Title: phosphoserine phosphatase (LOC100285190) in Zea mays

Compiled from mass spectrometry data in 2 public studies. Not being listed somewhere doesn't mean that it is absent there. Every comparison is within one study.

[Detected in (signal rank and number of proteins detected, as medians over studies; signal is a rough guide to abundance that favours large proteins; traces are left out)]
* root | rank 680 of 1200 (1 study)
* leaf | rank 850 of 1500 (1 study)

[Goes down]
* RuBisCO-depleted leaf extracts of maize inbred B73; drought (10 days) vs well-watered, in inbred B73: 2.3x (n=3)
* leaves of popcorn maize seedlings of the osmotic-tolerant inbred line 1824-2; PEG osmotic stress vs control in tolerant line: 1.5x (n=3)
* leaves of popcorn maize seedlings of the osmotic-sensitive inbred line 1877-3; PEG osmotic stress vs control in sensitive line: 3.4x (n=3)